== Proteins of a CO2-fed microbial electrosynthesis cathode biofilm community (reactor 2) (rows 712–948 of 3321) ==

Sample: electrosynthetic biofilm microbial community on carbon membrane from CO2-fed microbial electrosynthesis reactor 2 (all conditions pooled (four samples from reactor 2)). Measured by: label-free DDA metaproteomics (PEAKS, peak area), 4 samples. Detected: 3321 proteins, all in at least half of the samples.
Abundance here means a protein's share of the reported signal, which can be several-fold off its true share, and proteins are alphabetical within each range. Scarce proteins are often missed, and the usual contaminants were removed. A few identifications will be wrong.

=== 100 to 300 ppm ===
hypothetical protein (CIMENPAC_08865); NAD-specific glutamate dehydrogenase (CIMENPAC_104036); hypothetical protein (CIMENPAC_10821); Branched-chain-amino-acid aminotransferase (CIMENPAC_112464); hypothetical protein (CIMENPAC_11512); Iron-sulfur cluster assembly scaffold protein IscU (CIMENPAC_11567); 60 kDa chaperonin (CIMENPAC_11774); Peroxiredoxin (CIMENPAC_12146); Reverse rubrerythrin-1 (CIMENPAC_12383); hypothetical protein (CIMENPAC_131271); TonB-dependent receptor SusC (CIMENPAC_14590); Bifunctional protein FolD protein (CIMENPAC_148018); Propanediol utilization protein PduB (CIMENPAC_150743); hypothetical protein (CIMENPAC_152382); hypothetical protein (CIMENPAC_15296); A-type flagellin (CIMENPAC_155264); Outer membrane protein 40 (CIMENPAC_170555); hypothetical protein (CIMENPAC_172817); PEP-dependent dihydroxyacetone kinase dihydroxyacetone-binding subunit DhaK (CIMENPAC_20474); Single-stranded DNA-binding protein (CIMENPAC_24029); Pyruvate kinase (CIMENPAC_29036); Histidinol-phosphate aminotransferase (CIMENPAC_30313); hypothetical protein (CIMENPAC_31872); 1-(5-phosphoribosyl)-5-[(5-phosphoribosylamino)methylideneamino] imidazole-4-carboxamide isomerase (CIMENPAC_52718).
Acetylglutamate kinase (CIMENPAC_56218); Methionine aminotransferase (CIMENPAC_56709); Chemotaxis protein CheV (CIMENPAC_56746); Fumarate hydratase class I aerobic (CIMENPAC_58131); Protein translocase subunit SecA (CIMENPAC_58221); Apulose-4-phosphate transketolase subunit A (CIMENPAC_58228); hypothetical protein (CIMENPAC_58892); 30S ribosomal protein S2 (CIMENPAC_59593); Outer membrane protein assembly factor BamB (CIMENPAC_64398); Enoyl-[acyl-carrier-protein] reductase (CIMENPAC_64641); CRISPR-associated endonuclease Cas9 (CIMENPAC_65044); Cell division ATP-binding protein FtsE (CIMENPAC_65162); hypothetical protein (CIMENPAC_65178); Glycine--tRNA ligase (CIMENPAC_65239); Phosphate-specific transport system accessory protein PhoU (CIMENPAC_65743); hypothetical protein (CIMENPAC_70218); hypothetical protein (CIMENPAC_83087); hypothetical protein (CIMENPAC_83088); hypothetical protein (CIMENPAC_83983).

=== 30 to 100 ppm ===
Short-chain-enoyl-CoA hydratase (CIMENPAC_01115); Phosphate acetyltransferase (CIMENPAC_01349); 3-hydroxybutyryl-CoA dehydrogenase (CIMENPAC_02743); Cation/acetate symporter ActP (CIMENPAC_03610); TonB-dependent receptor P3 (CIMENPAC_05841); Response regulator MprA (CIMENPAC_08841); TonB-dependent receptor P26 (CIMENPAC_09740); Acyl carrier protein (CIMENPAC_09929); hypothetical protein (CIMENPAC_10747); 2-amino-4-deoxychorismate dehydrogenase (CIMENPAC_10818); Tyrosine-protein phosphatase (CIMENPAC_10986); hypothetical protein (CIMENPAC_11009); hypothetical protein (CIMENPAC_11075); hypothetical protein (CIMENPAC_11113); hypothetical protein (CIMENPAC_11128); hypothetical protein (CIMENPAC_11145); Single-stranded DNA-binding protein (CIMENPAC_111683); Adenylosuccinate synthetase (CIMENPAC_11214); Ribonuclease PH (CIMENPAC_11421); Ribonuclease PH (CIMENPAC_11422); Pyridoxal 5'-phosphate synthase subunit PdxS (CIMENPAC_11435); hypothetical protein (CIMENPAC_114808); Cysteine desulfurase IscS (CIMENPAC_11566).
Fructose-bisphosphate aldolase (CIMENPAC_116028); Nucleoside diphosphate kinase (CIMENPAC_11686); hypothetical protein (CIMENPAC_11689); hypothetical protein (CIMENPAC_11728); hypothetical protein (CIMENPAC_11821); GTP 3' 8-cyclase (CIMENPAC_11844); hypothetical protein (CIMENPAC_11937); D-3-phosphoglycerate dehydrogenase (CIMENPAC_11971); Phosphoenolpyruvate synthase (CIMENPAC_12183); hypothetical protein (CIMENPAC_12200); hypothetical protein (CIMENPAC_12202); hypothetical protein (CIMENPAC_12214); hypothetical protein (CIMENPAC_12311); hypothetical protein (CIMENPAC_12335); Peptidyl-prolyl cis-trans isomerase B (CIMENPAC_12346); hypothetical protein (CIMENPAC_123752); Protein RecA (CIMENPAC_12396); hypothetical protein (CIMENPAC_12397); hypothetical protein (CIMENPAC_124209); Glyceraldehyde-3-phosphate dehydrogenase A (CIMENPAC_124399); Putative aldehyde dehydrogenase AldA (CIMENPAC_135675); Elongation factor Tu (CIMENPAC_140608); Desulfoferrodoxin (CIMENPAC_141155).
Superoxide dismutase (CIMENPAC_14146); (R)-phenyllactyl-CoA dehydratase beta subunit (CIMENPAC_146419); Glycine cleavage system H protein (CIMENPAC_149115); Rubrerythrin (CIMENPAC_150729); Propanediol dehydratase small subunit (CIMENPAC_150746); Alkyl hydroperoxide reductase C (CIMENPAC_15209); Taurine--pyruvate aminotransferase (CIMENPAC_152619); putative enoyl-CoA hydratase echA8 (CIMENPAC_15307); Intermembrane phospholipid transport system binding protein MlaD (CIMENPAC_15326); hypothetical protein (CIMENPAC_154290); hypothetical protein (CIMENPAC_155354); NAD-specific glutamate dehydrogenase (CIMENPAC_155358); hypothetical protein (CIMENPAC_156219); putative amino acid permease YhdG (CIMENPAC_156742); 30S ribosomal protein S2 (CIMENPAC_157457); Leucine- isoleucine- valine- threonine- and alanine-binding protein (CIMENPAC_158016); 60 kDa chaperonin (CIMENPAC_158027); Pyruvate:ferredoxin oxidoreductase (CIMENPAC_162665); 4-hydroxybutyryl-CoA dehydratase/vinylacetyl-CoA-Delta-isomerase (CIMENPAC_164938); hypothetical protein (CIMENPAC_166286); Propanediol utilization protein PduA (CIMENPAC_167199); ATP synthase subunit beta (CIMENPAC_169318); Putative aldehyde dehydrogenase AldA (CIMENPAC_170077).
Outer membrane protein A (CIMENPAC_170291); 60 kDa chaperonin (CIMENPAC_172093); ATP synthase subunit alpha (CIMENPAC_17565); Fimbrial protein (CIMENPAC_175947); Glyceraldehyde-3-phosphate dehydrogenase A (CIMENPAC_176744); hypothetical protein (CIMENPAC_17691); K(+)-stimulated pyrophosphate-energized proton pump (CIMENPAC_17841); 50S ribosomal protein L7/L12 (CIMENPAC_19357); DNA protection during starvation protein (CIMENPAC_20675); Acetyl-CoA acetyltransferase (CIMENPAC_21726); 8-methylmenaquinol:fumarate reductase membrane anchor subunit (CIMENPAC_25140); Triosephosphate isomerase (CIMENPAC_28340); Phosphoserine aminotransferase (CIMENPAC_28394); hypothetical protein (CIMENPAC_28410); Phosphoenolpyruvate-protein phosphotransferase (CIMENPAC_28476); Acetate kinase (CIMENPAC_29104); putative protein (CIMENPAC_29249); hypothetical protein (CIMENPAC_29662); Xylulose kinase (CIMENPAC_30014); hypothetical protein (CIMENPAC_31967); hypothetical protein (CIMENPAC_32631); hypothetical protein (CIMENPAC_32925); Multiple sugar-binding periplasmic receptor ChvE (CIMENPAC_33001).
D-xylose-binding periplasmic protein (CIMENPAC_33623); hypothetical protein (CIMENPAC_34041); Succinate dehydrogenase flavoprotein subunit (CIMENPAC_36753); Dihydrolipoyllysine-residue succinyltransferase component of 2-oxoglutarate dehydrogenase complex (CIMENPAC_36758); Glutaconyl-CoA decarboxylase subunit alpha (CIMENPAC_37652); 2 3-diketo-L-gulonate-binding periplasmic protein YiaO (CIMENPAC_39158); Translation initiation factor IF-2 (CIMENPAC_40592); Ethanolamine utilization protein EutM (CIMENPAC_40663); Na(+)-translocating ferredoxin:NAD(+) oxidoreductase complex subunit B (CIMENPAC_42247); D-ornithine 4 5-aminomutase subunit beta (CIMENPAC_43262); Phosphoenolpyruvate synthase (CIMENPAC_46579); putative butyrate:acetyl-CoA coenzyme A-transferase (CIMENPAC_48098); Elongation factor Tu-B (CIMENPAC_49241); TonB-dependent receptor P3 (CIMENPAC_50782); Glucose-6-phosphate isomerase B (CIMENPAC_51361); Cell division protein SepF (CIMENPAC_51614); Na(+)-translocating NADH-quinone reductase subunit F (CIMENPAC_51928); Cysteine desulfurase IscS (CIMENPAC_52067); Putative septation protein SpoVG (CIMENPAC_52115); Elongation factor G (CIMENPAC_52566); GMP synthase [glutamine-hydrolyzing] (CIMENPAC_55519); hypothetical protein (CIMENPAC_55617); hypothetical protein (CIMENPAC_55771).
hypothetical protein (CIMENPAC_55993); Putative methyl-accepting chemotaxis protein YoaH (CIMENPAC_56007); Vitamin B12 transporter BtuB (CIMENPAC_56063); Carnitine transport ATP-binding protein OpuCA (CIMENPAC_56120); Lactate racemase (CIMENPAC_56177); DNA-directed RNA polymerase subunit alpha (CIMENPAC_56234); 50S ribosomal protein L7/L12 (CIMENPAC_56271); Elongation factor Tu (CIMENPAC_56279); ATP-dependent zinc metalloprotease FtsH (CIMENPAC_56343); Inosine-5'-monophosphate dehydrogenase (CIMENPAC_56779); Adenylosuccinate synthetase (CIMENPAC_56806); Cytochrome c nitrite reductase subunit NrfA (CIMENPAC_57881); hypothetical protein (CIMENPAC_57895); ATP synthase subunit delta (CIMENPAC_57923); hypothetical protein (CIMENPAC_57959); hypothetical protein (CIMENPAC_57984); Apulose-4-phosphate transketolase subunit B (CIMENPAC_58229); hypothetical protein (CIMENPAC_58650); Cadmium-transporting ATPase (CIMENPAC_58689); Phosphoribosylaminoimidazole-succinocarboxamide synthase (CIMENPAC_58908); Phosphoenolpyruvate carboxykinase (ATP) (CIMENPAC_58940); Molybdenum-pterin-binding protein 2 (CIMENPAC_58989); Molybdate-binding protein ModA (CIMENPAC_58993).
Uridine kinase (CIMENPAC_58998); Leu/Ile/Val-binding protein (CIMENPAC_59176); hypothetical protein (CIMENPAC_59265); Nitrite reductase (CIMENPAC_59400); Bifunctional F420 biosynthesis protein FbiB (CIMENPAC_59404); Translation initiation factor IF-2 (CIMENPAC_59575); Chemotaxis protein CheW (CIMENPAC_59601); NADH-dependent phenylglyoxylate dehydrogenase subunit gamma (CIMENPAC_59745); 2-oxoglutarate oxidoreductase subunit KorA (CIMENPAC_59747); Thioredoxin 1 (CIMENPAC_59849); Ethylmalonyl-CoA/methylmalonyl-CoA epimerase (CIMENPAC_59932); Folylpolyglutamate synthase (CIMENPAC_59959); 2-oxoglutarate oxidoreductase subunit KorA (CIMENPAC_60070); 2-aminoadipate transaminase (CIMENPAC_62100); Methylmalonyl-CoA mutase large subunit (CIMENPAC_64281); NADH-quinone oxidoreductase subunit G (CIMENPAC_64493); Elongation factor G (CIMENPAC_64540); Cell division protein FtsZ (CIMENPAC_64589); hypothetical protein (CIMENPAC_64602); 30S ribosomal protein S1 (CIMENPAC_64603); Phosphoglycerate kinase (CIMENPAC_64616); ATP synthase gamma chain (CIMENPAC_64743); Branched-chain-amino-acid aminotransferase (CIMENPAC_64986).
Gamma-glutamyl phosphate reductase (CIMENPAC_65330); Xaa-Pro aminopeptidase 1 (CIMENPAC_65492); 3-dehydroquinate dehydratase (CIMENPAC_65586); 3-phenylpropionate-dihydrodiol/cinnamic acid-dihydrodiol dehydrogenase (CIMENPAC_65631); Serine hydroxymethyltransferase (CIMENPAC_65730); hypothetical protein (CIMENPAC_65731); hypothetical protein (CIMENPAC_65887); PEP-dependent dihydroxyacetone kinase dihydroxyacetone-binding subunit DhaK (CIMENPAC_65946); hypothetical protein (CIMENPAC_66065); Putative deoxyribonuclease RhsC (CIMENPAC_66103); DNA gyrase subunit B (CIMENPAC_66186); Serine/threonine-protein kinase PknB (CIMENPAC_66473); Dihydroorotate dehydrogenase (CIMENPAC_66550); hypothetical protein (CIMENPAC_66621); Fructose-bisphosphate aldolase (CIMENPAC_66639); hypothetical protein (CIMENPAC_66661); hypothetical protein (CIMENPAC_66704); hypothetical protein (CIMENPAC_69532); hypothetical protein (CIMENPAC_69801); hypothetical protein (CIMENPAC_70201); hypothetical protein (CIMENPAC_70224); Putative ABC transporter periplasmic binding protein (CIMENPAC_71906); Outer membrane porin protein (CIMENPAC_76157).
Branched-chain-amino-acid aminotransferase 2 (CIMENPAC_80936); Cbb3-type cytochrome c oxidase subunit CcoN1 (CIMENPAC_82881); Cell surface protein (CIMENPAC_83086); hypothetical protein (CIMENPAC_83089); ATP synthase subunit c (CIMENPAC_84122); Bacterial non-heme ferritin (CIMENPAC_89638); Nickel-binding periplasmic protein (CIMENPAC_90425); TonB-dependent receptor P3 (CIMENPAC_98318); hypothetical protein (CIMENPAC_98319); Hydroxylamine reductase (CIMENPAC_98585).